Title: Polar metabolites in a human giant cell tumour cell line

A single cell line derived from a giant cell tumour, a usually bone-based tumour, was grown in DMEM with fetal bovine serum and extracted with cold 80% methanol after a saline wash. Polar metabolites were measured by hydrophilic interaction LC-MS in positive mode on a triple quadrupole instrument.

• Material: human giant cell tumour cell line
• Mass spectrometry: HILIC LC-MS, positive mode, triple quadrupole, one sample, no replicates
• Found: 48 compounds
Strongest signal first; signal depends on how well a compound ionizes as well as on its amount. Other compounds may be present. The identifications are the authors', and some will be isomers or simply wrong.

1. Choline
2. 1-Methylnicotinamide
3. Phenylalanine
4. Isoleucine
5. Leucine
6. Betaine
7. Creatine
8. Arginine
9. CAR 2:0
10. Valine
11. Thiamine
12. Lysine
13. Histidine
14. Glutamic acid
15. Glutamine
16. Threonine
17. Pyroglutamic acid
18. Tryptophan
19. Carnitine
20. Glycerophosphocholine
21. Serine
22. Nicotinamide
23. Creatinine
24. Tyrosine
25. Methionine
26. Taurine
27. CAR 18:1
28. Symmetric dimethylarginine or Asymmetric dimethylarginine
29. Adenosine
30. CAR 16:0
31. CAR 14:0
32. CAR 18:0
33. Dimethylglycine
34. Allantoin
35. Carnosine
36. Citrulline
37. CAR 12:0
38. Methionine sulfoxide
39. S-Adenosylhomocysteine
40. NMMA
41. Glycine
42. Serotonin
43. Xanthosine
44. Hexose
45. Acetylglycine
46. 5-Hydroxyindoleacetic acid
47. Heptanoylcarnitine
48. Anserine

Choline and 1-methylnicotinamide dominate this line; the latter is made by nicotinamide N-methyltransferase, an enzyme often highly expressed in mesenchymal tumour cells. Because this profile comes from one line, it may not represent giant cell tumours in general.